Equus caballus DHCR7 – 7-dehydrocholesterol reductase

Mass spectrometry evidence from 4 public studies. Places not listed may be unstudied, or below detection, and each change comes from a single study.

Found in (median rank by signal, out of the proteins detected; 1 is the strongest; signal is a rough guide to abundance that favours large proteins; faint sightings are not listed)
- right ventricle; rank 570 of 4600 (1 study)
- left ventricle; rank 530 of 3600 (2 studies, 350 to 720)
- right atrium; rank 790 of 3900 (2 studies, 600 to 970)
- left atrium; rank 880 of 3100 (3 studies, 680 to 930)
- superficial digital flexor tendon; rank 3000 of 4600 (1 study)